**S-Carboxymethyl-cysteine**

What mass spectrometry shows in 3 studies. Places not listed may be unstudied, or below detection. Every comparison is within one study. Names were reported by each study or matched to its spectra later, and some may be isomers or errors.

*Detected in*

iPSC-derived forebrain neurons (Homo sapiens): 1 study

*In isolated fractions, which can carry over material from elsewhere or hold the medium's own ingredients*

cultured cells, culture medium (Akkermansia muciniphila): 1 study
cultured cells, culture medium (Bacteroides caecimuris): 1 study
cultured cells, culture medium (Blautia coccoides): 1 study
cultured cells, culture medium (Clostridium innocuum): 1 study
cultured cells, culture medium (Eggerthella lenta): 1 study
cultured cells, culture medium (Enterococcus faecalis): 1 study
cultured cells, culture medium (Flavonifractor plautii): 1 study
neural progenitor cells, culture medium (Homo sapiens): 1 study
cultured cells, culture medium (Limosilactobacillus reuteri): 1 study
cultured cells, culture medium (Muribaculum intestinale): 1 study